Title: Particulate polar metabolites at a lava-impacted versus a nearby station off Hawai'i Island, HILIC positive mode

During the 2018 Kīlauea eruption, lava entering the sea heated deep water and drove upwelling of nutrients. This fed a diatom bloom near the lava entry. Particles from 5 m depth were filtered from station 2, the most geothermally affected site within the bloom, and from station 4, and targeted polar metabolites were compared.

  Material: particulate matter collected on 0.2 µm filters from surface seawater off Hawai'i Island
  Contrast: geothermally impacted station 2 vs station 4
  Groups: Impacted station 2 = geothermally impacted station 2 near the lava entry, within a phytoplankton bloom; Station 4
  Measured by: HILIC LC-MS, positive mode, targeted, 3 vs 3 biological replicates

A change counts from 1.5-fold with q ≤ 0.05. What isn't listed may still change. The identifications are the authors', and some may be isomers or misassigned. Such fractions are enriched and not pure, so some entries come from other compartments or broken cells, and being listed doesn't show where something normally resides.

Of 47 compounds tested, 6 were higher and none lower in “Impacted station 2” than in “Station 4”.

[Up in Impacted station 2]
  Dimethylsulfoniopropionate [9.9-fold, 3/3 agree]
  beta-Alanine [7.3-fold, 3/3 agree]
  Creatine [6.6-fold, 3/3 agree]
  Asparagine [3.4-fold, 3/3 agree]
  Cystathionine [3.1-fold, 3/3 agree]
  Ophthalmic acid [2.7-fold, 3/3 agree]

DMSP, beta-alanine, creatine, asparagine, cystathionine and ophthalmic acid are higher at the impacted station. Differences between sites can reflect changes in which plankton are present as much as changes in their metabolism. The single station 3 sample sits partway between the two groups.